C01B10.11 – DUF7596 domain-containing protein, Caenorhabditis elegans [Q3Y3Z9]

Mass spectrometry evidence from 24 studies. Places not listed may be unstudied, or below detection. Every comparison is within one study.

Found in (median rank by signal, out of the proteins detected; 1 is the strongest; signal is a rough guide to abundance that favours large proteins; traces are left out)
larva [#570 of 3300 (1 study)]
young adult [#1300 of 5200 (2 studies, 1100 to 1400)]
L4 larva [#770 of 1700 (1 study)]
dauer larva [#1200 of 3100 (1 study)]
whole body [#1500 of 5100 (7 studies, 690 to 3200)]
whole animal [#1500 of 4700 (4 studies, 1300 to 1900)]
whole organism [#1500 of 4800 (4 studies, 1100 to 2700)]
embryo [#1000 of 1900 (1 study)]
adult worm [#1300 of 2100 (1 study)]

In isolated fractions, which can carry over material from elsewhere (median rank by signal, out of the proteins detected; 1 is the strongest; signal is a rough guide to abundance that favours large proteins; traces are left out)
whole animal, insoluble fraction [#990 of 3900 (1 study)]

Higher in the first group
L3 larvae (exiting dauer) vs dauer larvae [whole daf-2(e1370) mutant Caenorhabditis elegans larvae]: 4.3× (n=3)
added Sip1 vs no added chaperone [insoluble fraction of lysate from non-synchronized hsp-17 deletion Caenorhabditis elegans heated at 37 °C]: 2.3× (n=4)
tif-1A RNAi vs control RNAi at adult day 12 [whole adult Caenorhabditis elegans worms fed E. coli HT115]: 1.7× (n=5)

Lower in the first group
adult day 10 vs adult day 1 [single whole adult Caenorhabditis elegans worms]: 2.1× (n=10)
adult day 10 vs adult day 5 [single whole adult Caenorhabditis elegans worms]: 2.4× (n=10)
UV-B (60 mJ/cm2, 6 h) vs mock treatment [whole L1 larvae of Caenorhabditis elegans (wild type N2)]: 2.7× (n=5)
UV-B (60 mJ/cm2, 6 h) vs mock treatment [whole L1 larvae of Caenorhabditis elegans lin-52(n771) mutants]: 2.5× (n=5)
day 6 vs day 0, wild type [insoluble protein aggregates from Caenorhabditis elegans]: 1.5× (n=3)
added Sip1 vs no added chaperone [soluble fraction of lysate from non-synchronized hsp-17 deletion Caenorhabditis elegans heated at 37 °C]: 1.5× (n=4)
day 5 vs day 1 of adulthood, wild type [whole adult C. elegans worms]: 2.4× (n=4)
day 15 vs day 1 of adulthood, wild type [whole adult C. elegans worms]: 2.7× (n=4)
adult day 12 vs adult day 2, both control RNAi [whole adult Caenorhabditis elegans worms fed E. coli HT115]: 3.3× (n=5)
cisplatin (300 ug/ml, 6 h) vs untreated [1-day-old adult Caenorhabditis elegans wild-type worms]: 1.4× (n=4)
cisplatin (300 ug/ml, 6 h) vs untreated, in sek-1 mutants [1-day-old adult Caenorhabditis elegans sek-1 mutant worms]: 1.7× (n=4)

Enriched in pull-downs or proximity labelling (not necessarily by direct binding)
Sip1 pull-down vs pre-immune serum control, at 20 °C [antiserum co-immunoprecipitations from lysate of mixed-stage Caenorhabditis elegans worms]: 4.1× (n=3)